Eukaryotic translation initiation factor 4E family member 2 (EIF4E2) in Chlorocebus sabaeus

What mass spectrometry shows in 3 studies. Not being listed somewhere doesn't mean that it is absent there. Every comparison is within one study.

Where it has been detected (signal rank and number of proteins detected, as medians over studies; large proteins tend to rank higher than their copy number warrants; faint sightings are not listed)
- Vero E6 cells	#1900 of 5100 (2 studies, 230 to 3600)
- Vero E6 cells (Chlorocebus sabaeus with Severe acute respiratory syndrome coronavirus 2)	#2300 of 5200 (2 studies, 980 to 3600)
- COS-7 cells	#3700 of 7900 (1 study)